# Methyl-accepting chemotaxis protein (VC_1898) in Vibrio cholerae

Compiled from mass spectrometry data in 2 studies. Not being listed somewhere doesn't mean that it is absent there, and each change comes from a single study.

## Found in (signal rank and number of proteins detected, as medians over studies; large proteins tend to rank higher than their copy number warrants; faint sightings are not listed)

- cultured cells; no. 660 of 2200 (1 study)

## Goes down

- rssP::kan mutant vs wild type [isolated membrane fraction of Vibrio cholerae N16961 grown in LB broth]: 3.9x (n=2)
- rpoN knockout vs wild type [Vibrio cholerae cells]: 1.5x (n=4)
- luxO knockout vs wild type [Vibrio cholerae cells]: 1.3x (n=4)
- rpoN knockout vs parent strain [Vibrio cholerae N16961 cells]: 1.4x (n=4)